GTL1 Trihelix transcription factor GTL1 in Arabidopsis thaliana

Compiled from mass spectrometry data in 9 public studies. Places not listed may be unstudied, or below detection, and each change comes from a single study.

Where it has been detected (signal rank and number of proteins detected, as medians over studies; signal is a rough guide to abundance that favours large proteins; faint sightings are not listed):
whole plant; rank 2900 of 10000 (1 study)
root; rank 3200 of 7800 (2 studies, 2900 to 3500)
seedling; rank 2900 of 6300 (3 studies, 2600 to 4000)

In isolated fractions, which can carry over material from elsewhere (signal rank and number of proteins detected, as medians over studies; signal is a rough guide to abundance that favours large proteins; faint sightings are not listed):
leaf nuclei, nuclear extract; rank 240 of 1600 (1 study)

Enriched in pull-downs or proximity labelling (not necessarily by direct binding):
anti-FLAG immunoprecipitates from crosslinked nuclei of Arabidopsis thaliana seedlings; VRN1-FLAG line #24 IP vs IP in wild type without the transgene: 3.8-fold (n=2)
anti-FLAG immunoprecipitates from crosslinked nuclei of Arabidopsis thaliana seedlings; VRN1-FLAG line #37 IP vs IP in wild type without the transgene: 6.4-fold (n=2)
streptavidin pull-downs from 10-day-old Arabidopsis thaliana seedlings; ACINUSΔRSB-TurboID vs TurboID-YFP control: 2.3-fold (n=3)